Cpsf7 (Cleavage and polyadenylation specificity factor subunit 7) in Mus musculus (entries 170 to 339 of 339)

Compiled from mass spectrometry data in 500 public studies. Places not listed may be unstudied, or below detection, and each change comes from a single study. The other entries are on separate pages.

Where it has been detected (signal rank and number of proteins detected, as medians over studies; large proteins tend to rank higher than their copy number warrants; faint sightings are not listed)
hepatocytes: rank 3100 of 7100 (2 studies, 2200 to 4000)
embryo head: rank 3200 of 7400 (1 study)
nucleus pulposus: rank 2400 of 4300 (1 study)
ventral tegmental area: rank 2100 of 3200 (1 study)
AML cells: rank 2800 of 5600 (1 study)
proximal colon: rank 2900 of 5900 (1 study)
gastruloids: rank 2600 of 5000 (1 study)
ileum: rank 2900 of 6100 (1 study)
hippocampus: rank 2700 of 5100 (20 studies, middle half 2200 to 2900)
colon epithelial cells: rank 2900 of 5800 (4 studies, 1300 to 3300)
forepaw: rank 2200 of 3500 (1 study)
skeletal muscle: rank 2300 of 3700 (5 studies, 1900 to 3900)
liver: rank 3000 of 5800 (40 studies, middle half 2400 to 3500)
cultured microglia: rank 3300 of 7000 (1 study)
spleen T cells: rank 2300 of 3300 (1 study)
muscle-tendon junction: rank 2300 of 3400 (1 study)
prefrontal cortex: rank 2900 of 5600 (4 studies, 2800 to 3100)
gastric epithelial cells: rank 2600 of 4400 (1 study)
immortalized bone marrow-derived macrophages: rank 3000 of 5700 (2 studies, 2900 to 3100)
blastocyst: rank 2900 of 5200 (2 studies, 2200 to 3500)
muscle: rank 2400 of 3500 (1 study)
small intestine epithelium: rank 2600 of 4200 (2 studies, 2400 to 2900)
Th2 cells: rank 3400 of 7200 (2 studies, 2400 to 4400)
lung neutrophils: rank 2600 of 4200 (1 study)
hematopoietic progenitor cells: rank 3300 of 6600 (1 study)
B16 cells: rank 3100 of 5600 (1 study)
brain endothelial cells: rank 2900 of 4900 (4 studies, 1900 to 3200)
lung fibroblasts: rank 3400 of 7100 (1 study)
femur: rank 3300 of 6200 (1 study)
Pfa1 cells: rank 2600 of 4100 (1 study)
NSC-34 cells: rank 3300 of 6300 (1 study)
alveolar macrophages: rank 2700 of 4000 (1 study)
cortico-hippocampal neurons: rank 2700 of 4000 (1 study)
GT1-7 cells: rank 2600 of 3700 (1 study)
lymph node T cells: rank 3600 of 7000 (1 study)
splenic red pulp macrophages: rank 3400 of 6400 (1 study)
macrophages: rank 3200 of 5500 (2 studies, 2900 to 3600)
cultured hippocampal neurons: rank 2900 of 4400 (1 study)
bone marrow monocytes: rank 2800 of 4100 (1 study)
calvaria: rank 3000 of 4600 (1 study)
subcutaneous adipose tissue: rank 3500 of 6200 (2 studies, 2300 to 4600)
bEnd.3 cells: rank 3200 of 5300 (2 studies, 3100 to 3300)
adipose tissue: rank 3600 of 6500 (1 study)
forearm bone: rank 3600 of 6400 (1 study)
T-cell blasts: rank 2900 of 4100 (1 study)
visceral adipose tissue: rank 3600 of 6300 (2 studies, 2200 to 4900)
spinal cord: rank 3800 of 6900 (1 study)
heart left ventricle: rank 3200 of 5100 (1 study)
corpus callosum: rank 3200 of 5100 (2 studies, 2900 to 3600)
preosteoclasts: rank 3400 of 5600 (1 study)
aorta: rank 3100 of 4600 (2 studies, 3000 to 3200)
pelvis: rank 3600 of 6100 (1 study)
soleus muscle: rank 3300 of 5100 (2 studies)
hypothalamus: rank 3700 of 6300 (5 studies, 2700 to 3900)
calvarial osteoblasts: rank 3300 of 4800 (1 study)
cortical astrocytes: rank 3800 of 6500 (1 study)
nucleus accumbens: rank 3500 of 5400 (1 study)
E0771 cells: rank 3800 of 6000 (1 study)
pericytes: rank 3500 of 5000 (1 study)
gonadal white adipocytes: rank 4400 of 7600 (1 study)
brown adipose tissue: rank 4000 of 6100 (3 studies, 3000 to 4700)
pancreatic cancer cells: rank 4700 of 7100 (1 study)

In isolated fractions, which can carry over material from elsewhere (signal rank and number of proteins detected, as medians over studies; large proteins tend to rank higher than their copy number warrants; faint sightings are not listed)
pluripotent stem cells, chromatin: rank 380 of 5600 (1 study)
embryonic fibroblasts, chromatin gradient fraction 5: rank 150 of 570 (1 study)
pachytene/diplotene/diakinesis spermatocytes, chromatin: rank 290 of 2000 (1 study)
leptotene/zygotene spermatocytes, chromatin: rank 270 of 1700 (1 study)
brain, pericentric heterochromatin: rank 410 of 2800 (1 study)
embryonic fibroblasts, chromatin gradient fraction 4: rank 360 of 1900 (1 study)
brain, nucleus: rank 460 of 3100 (1 study)
embryonic stem cells, nuclear extract: rank 540 of 3200 (2 studies, 400 to 680)
stem cells, chromatin: rank 650 of 4300 (1 study)
liver, nucleus: rank 570 of 2800 (1 study)
liver, pericentric heterochromatin: rank 500 of 2100 (1 study)
Engelbreth-Holm-Swarm sarcoma, extracellular matrix: rank 450 of 1600 (1 study)
embryonic stem cells, chromatin: rank 650 of 3400 (6 studies, 380 to 880)
early differentiated embryonic stem cells, chromatin: rank 740 of 4200 (1 study)
embryonic stem cells, nucleus: rank 760 of 4200 (3 studies, 510 to 1000)
retina, membranes: rank 770 of 4200 (1 study)
cancer-associated fibroblasts, culture medium: rank 800 of 3400 (1 study)
cerebral cortex, cytosol: rank 1500 of 8200 (1 study)
epiblast stem cells, chromatin: rank 1100 of 4000 (1 study)
mesothelial cells, membranes: rank 1400 of 6000 (1 study)
bone marrow, cytoplasm: rank 1800 of 7300 (1 study)
bone marrow, membranes: rank 2000 of 8500 (1 study)
C2C12 cells, cytoplasm: rank 1800 of 6900 (1 study)
hippocampus, cytosol: rank 2100 of 7800 (1 study)

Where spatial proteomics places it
nucleus, non-chromatin: E14TG2a cells
nucleus: liver

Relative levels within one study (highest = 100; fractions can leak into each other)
microglia 100, BV-2 cells 21, cultured microglia 19
brain 100, kidney 65, liver 53
brain 100, liver 76, kidney 74, large intestine 61, down to small intestine 29
sciatic nerve 100, paw skin 79, dorsal root ganglion 49, dorsal spinal cord 25
fractions of neural stem cells: nucleus 100, whole 41, cytosol 28
fractions of 4T1 cells: small extracellular vesicles 100, large extracellular vesicles 81, 2800 g pellet 52, blebbisomes 49

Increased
trametinib plus nintedanib (7 days) vs untreated [secreted proteins in concentrated culture supernatant of mouse 9091 pancreatic cancer cells]: 1.7-fold (n=3)
Zbed6 knockout vs wild type [C2C12 mouse myoblast cells]: 1.6-fold
type 2 diabetes (DMSO vehicle) vs healthy control [hippocampus of adult mice]: 6.8-fold (n=4)
wild-type Citrobacter rodentium infection vs uninfected [intestinal epithelial cells isolated from the colon of mice]: 1.5-fold (n=2)
4F mini-oocytes (day 21) vs in vivo fully grown oocytes [oocyte-like cells (mini-oocytes) induced in culture from mouse embryonic stem cells vs fully grown oocytes collected from ovaries of mice]: 8.3-fold (n=3)
8F mini-oocytes (day 21) vs in vivo fully grown oocytes [oocyte-like cells (mini-oocytes) induced in culture from mouse embryonic stem cells vs fully grown oocytes collected from ovaries of mice]: 6.9-fold (n=3)
zygotene vs leptotene spermatocytes [sorted male germ cells from mouse testis]: 2.1-fold (n=3)

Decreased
LPS + IL-4 stimulation vs naive [primary B cells from mouse lymph nodes, activated in culture]: 1.7-fold (n=3)
TLR9 ligand added vs none, in Rock1 knockout B cells stimulated with anti-IgM and anti-CD40 [splenic CD23+ B cells from mice, purified and stimulated in vitro]: 1.4-fold (n=4)
anti-IgM + anti-CD40 (40 h) vs naive [B cells purified from lymph nodes of adult C57BL/6 mice]: 1.5-fold (n=3)
anti-IgM + anti-CD40 + IL-4 (40 h) vs naive [B cells purified from lymph nodes of adult C57BL/6 mice]: 1.7-fold (n=3)
anti-IgM + IL-4 (40 h) vs naive [B cells purified from lymph nodes of adult C57BL/6 mice]: 1.5-fold (n=3)
leukemia with homozygous mutant IL7R vs control pro/pre-B cells [sorted CD45-intermediate B220-intermediate IgM-negative pro- and pre-B cell precursors from bone marrow of mice]: 1.6-fold (n=3)
CD3/CD28 stimulation for 48 h vs not stimulated, Foxk1 knockout [CD8+ T cells from wild-type mice]: 1.6-fold (n=4)
day 3 vs day 0 of reprogramming, wild-type [mouse embryonic fibroblasts and early iPSC colonies during reprogramming with Yamanaka factors]: 2-fold (n=3)
day 3 vs day 0 of reprogramming, CYLD-deficient [mouse embryonic fibroblasts and early iPSC colonies during reprogramming with Yamanaka factors]: 1.9-fold (n=3)
4 weeks vs 1 week of age [kidney of C57BL/6J mice]: 1.7-fold (n=10)
late 1-cell embryo vs MII oocyte [mouse oocytes and preimplantation embryos]: quantified only in MII oocyte (n=3)
postnatal day 1 vs embryonic day 15.5, wild type [whole lenses of postnatal day 1 C57BL/6J mice vs whole lenses of embryonic day 15.5 C57BL/6J mice]: 1.4-fold (n=3)
IgE and IL-4 vs untreated [cultured primary mouse mast cells]: 1.6-fold (n=4)
postnatal day 5 vs day 2 [oocytes isolated from mouse ovaries]: 1.5-fold (n=6)
postnatal day 15 vs day 10 [oocytes isolated from mouse ovaries]: 2.3-fold (n=6)
IFN-γ activation vs resting [phagosomes isolated from RAW264.7 mouse macrophages]: 2.4-fold (n=3)
14-week-old vs 4-week-old females [sciatic nerve of C57BL/6J mice]: 1.7-fold (n=3)

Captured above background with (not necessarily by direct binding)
UV cross-linked vs non-cross-linked, wild type [RNA-bound peptides from brain cells of 12-week-old wild-type and R6/2 Huntington's disease model mice]: 60-fold (n=5)
UV cross-linked vs non-cross-linked, R6/2 model [RNA-bound peptides from brain cells of 12-week-old wild-type and R6/2 Huntington's disease model mice]: 29-fold (n=5)
anti-MYT1L pull-down vs IgG control, in wild-type mice [immunoprecipitates from brain hemispheres of newborn (P0) mice]: 40-fold (n=3)
anti-MYT1L pull-down vs IgG control, in heterozygous Myt1l mutant mice [immunoprecipitates from brain hemispheres of newborn (P0) mice]: 130-fold (n=3)
anti-MYT1L pull-down vs IgG control, in homozygous Myt1l mutant mice [immunoprecipitates from brain hemispheres of newborn (P0) mice]: 43-fold (n=3)
NET RNA probe pull-down vs FLUC RNA probe pull-down [lysates of differentiated mouse CAD cells]: 4.3-fold (n=4)
EdU pulse-chase (2 h) vs DMSO control with 2 h chase [streptavidin pull-downs of EdU-labelled DNA-bound proteins from murine polyomavirus-infected C57 mouse embryonic fibroblasts]: 5.4-fold (n=5)
Klf2 pull-down vs control pull-down [nuclear extracts of mouse embryonic stem cells incubated with beads]: 2.3-fold (n=2, technical repeats)
TRF2 ChIP vs IgG ChIP [ChIP pull-downs of crosslinked chromatin from mouse R1E embryonic stem cells]: 2.7-fold (n=4)
mTurbo-RBM7 (10 min biotin) vs untagged cells (10 min biotin) [streptavidin pull-downs from mouse embryonic stem cells]: quantified only in RBM7 10 min (n=3)
BRD2 (anti-mAID) pull-down vs IgG control [anti-mAID pull-downs from nuclear extracts of mouse embryonic stem cells with endogenous BRD2-mAID-V5]: 40-fold (n=3)
biotin-labelled p300 proximity pull-down vs no-biotin control [streptavidin pull-downs from mouse gastruloids expressing a p300 proximity-labelling fusion]: 2.7-fold (n=3)
GR ChIP vs IgG ChIP, high-fat diet [anti-GR chromatin pull-downs from liver of mice on a high-fat diet vs anti-IgG chromatin pull-downs from liver of mice on a high-fat diet]: quantified only in HF GR (n=3)
TRF2 ChIP vs IgG ChIP [ChIP pull-downs of crosslinked chromatin from mouse liver]: 4.7-fold (n=4)
anti-ARGLU1 pull-down vs IgG, both dexamethasone-treated [RIME antibody pull-downs from mouse Neuro-2a cells]: 180-fold (n=2)
NET RNA probe pull-down vs FLUC RNA probe pull-down [lysates of differentiated mouse Neuro-2a cells]: 3.6-fold (n=4)
TRAK RNA probe pull-down vs FLUC RNA probe pull-down [lysates of differentiated mouse Neuro-2a cells]: 2.1-fold (n=4)
HA-FLAG-CCNF pull-down vs HA-FLAG-TBC1D7 pull-down [anti-HA pull-downs from mouse N2a cells stably expressing HA-FLAG-tagged proteins]: quantified only in CCNF bait (n=3)
KLF5 antibody pull-down vs IgG control [anti-KLF5 and control IgG immunoprecipitations from mouse trophoblast stem cells]: 9.3-fold (n=3)

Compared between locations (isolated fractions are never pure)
cerebellum vs frontal cortex [Mus musculus]: 1.5-fold higher (n=8)
dentate gyrus granule cells vs CA pyramidal cells [Mus musculus]: 2.1-fold higher (n=2)
dorsal spinal cord vs dorsal root ganglia [Mus musculus]: 2-fold lower (n=6)
nuclear extract vs cytosolic fraction [fractions of E14 mouse embryonic stem cells]: 11-fold higher (n=2)
kidney vs brain [Mus musculus]: 1.6-fold lower (n=2)
liver vs brain [Mus musculus]: 1.4-fold lower (n=2)
liver vs brain [Mus musculus]: 1.9-fold lower (n=2)
nucleus vs whole cell input [mouse neural stem cells]: 2.5-fold higher (n=4)
nucleus vs cytosol [mouse neural stem cells]: 3.5-fold higher (n=4)
outer nuclear layer vs photoreceptor segments, in control mice [Mus musculus]: 7.7-fold higher (n=6)

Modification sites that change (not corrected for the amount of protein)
S191 phosphorylation (Q8BTV2): TrkC D240A;D242A knock-in vs wild type [cortex of 4-6 week-old mice]: 1.3-fold lower (n=4)
S191 phosphorylation (Q8BTV2): high KCl (56 mM, 5 min) vs low KCl (5.6 mM, 5 min) [cultured hippocampal neurons from mouse embryos (DIV21)]: 2.6-fold higher (n=4)
S197 phosphorylation (Q8BTV2): insulin (100 nM, 10 min) vs no insulin, in control cells [mouse 3T3-L1 adipocytes differentiated in culture]: 1.7-fold higher (n=6)
S197 phosphorylation (Q8BTV2): ruxolitinib and EPO vs EPO alone, wild-type JAK2 [mouse Ba/F3 pro-B cells expressing JAK2]: 2.1-fold lower (n=4)
S197 phosphorylation (Q8BTV2): pilocarpine-induced status epilepticus vs mock treatment, both 4 h after, diazepam given to both [hippocampus of adult male C57BL/6N mice]: 2.7-fold higher (n=4)
S205 phosphorylation (Q8BTV2): insulin (100 nM, 10 min) vs no insulin, in control cells [mouse 3T3-L1 adipocytes differentiated in culture]: 1.7-fold higher (n=6)
S205 phosphorylation (Q8BTV2): insulin (100 nM, 10 min) vs no insulin, in MPQ-treated cells [mouse 3T3-L1 adipocytes differentiated in culture]: 2.1-fold higher (n=4)
S205 phosphorylation (Q8BTV2): chronic insulin vs untreated, both insulin-stimulated [mouse 3T3-L1 adipocytes differentiated in culture]: 2.2-fold lower (n=4)
S205 phosphorylation (Q8BTV2): TNF vs untreated, both insulin-stimulated [mouse 3T3-L1 adipocytes differentiated in culture]: 2.7-fold lower (n=4)
S205 phosphorylation (Q8BTV2): TNF vs untreated, both unstimulated [mouse 3T3-L1 adipocytes differentiated in culture]: 2-fold lower (n=4)
S211 phosphorylation (Q8BTV2): insulin (100 nM, 10 min) vs no insulin, in control cells [mouse 3T3-L1 adipocytes differentiated in culture]: 1.8-fold higher (n=6)
S211 phosphorylation (Q8BTV2): insulin (100 nM, 10 min) vs no insulin, in MPQ-treated cells [mouse 3T3-L1 adipocytes differentiated in culture]: 2-fold higher (n=4)
S211 phosphorylation (Q8BTV2): TNF vs untreated, both insulin-stimulated [mouse 3T3-L1 adipocytes differentiated in culture]: 2.9-fold lower (n=4)
S211 phosphorylation (Q8BTV2): TNF vs untreated, both unstimulated [mouse 3T3-L1 adipocytes differentiated in culture]: 1.9-fold lower (n=4)
S212 phosphorylation (Q8BTV2): insulin (100 nM, 10 min) vs no insulin, in control cells [mouse 3T3-L1 adipocytes differentiated in culture]: 1.8-fold higher (n=6)
S212 phosphorylation (Q8BTV2): insulin (100 nM, 10 min) vs no insulin, in MPQ-treated cells [mouse 3T3-L1 adipocytes differentiated in culture]: 2-fold higher (n=4)
S212 phosphorylation (Q8BTV2): TNF vs untreated, both insulin-stimulated [mouse 3T3-L1 adipocytes differentiated in culture]: 2.9-fold lower (n=4)
S212 phosphorylation (Q8BTV2): TNF vs untreated, both unstimulated [mouse 3T3-L1 adipocytes differentiated in culture]: 1.9-fold lower (n=4)
T203 phosphorylation (Q8BTV2): MEK inhibitor vs DMSO [mouse Ba/F3 pro-B cells expressing JAK2 V617F]: quantified only in MEK inhibitor (n=4)
T203 phosphorylation (UID61172): 0.1 Gy X-rays vs unirradiated, 24 h after irradiation [mouse IB10 embryonic stem cells]: 2.4-fold lower (n=6)
T203 phosphorylation (Q8BTV2): pilocarpine-induced status epilepticus vs mock treatment, both 4 h after, diazepam given to both [hippocampus of adult male C57BL/6N mice]: 1.3-fold lower (n=4)
T203 phosphorylation (Q8BTV2): day 3 vs day 1 after plating, Erk1 R84H [mouse NIH3T3 cell clones stably expressing human Erk1]: 2.6-fold lower (n=3)
T49 phosphorylation (Q8BTV2): dexamethasone vs untreated, both unstimulated [mouse 3T3-L1 adipocytes differentiated in culture]: 3.4-fold lower (n=4)